# PC 15-MHDA_18:2

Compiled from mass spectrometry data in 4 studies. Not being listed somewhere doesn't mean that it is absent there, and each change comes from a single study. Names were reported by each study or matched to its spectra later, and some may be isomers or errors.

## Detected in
• blood plasma (Mus musculus) | 2 studies
• HT-1080 cells (Homo sapiens) | 1 study
• heart (Mus musculus) | 1 study
• heart ventricle (Mus musculus) | 1 study

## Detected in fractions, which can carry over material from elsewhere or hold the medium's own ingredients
• kidney cortex, mitochondria (Rattus norvegicus) | 1 study

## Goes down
• alkylglycerol diet vs standard chow, in dilated cardiomyopathy, in blood plasma of 26-week-old female mice: 1.6× (n=7)
• alkylglycerol diet vs standard chow, in non-transgenic mice, in blood plasma of 26-week-old female mice: 1.7× (n=11)
• alkylglycerol diet vs standard chow, in dilated cardiomyopathy, in blood plasma of 26-week-old male mice: 1.6× (n=8)